Plasmodium falciparum PF3D7_1033900 – Ubiquitin-conjugating enzyme E2, putative

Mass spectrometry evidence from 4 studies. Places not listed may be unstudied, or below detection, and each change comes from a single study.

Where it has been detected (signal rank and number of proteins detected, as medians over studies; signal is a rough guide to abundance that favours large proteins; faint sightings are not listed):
  cultured cells  rank 1800 of 3900 (2 studies, 1800 to 1900)
  cultured cells (Plasmodium falciparum with Homo sapiens)  rank 1800 of 2600 (1 study)
  asexual blood stage (Plasmodium falciparum with Homo sapiens)  rank 3200 of 5900 (1 study)

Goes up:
  GD1 knockout vs wild type, day 5 — Plasmodium falciparum gametocytes in cultured human red blood cells — 1.7x (n=5)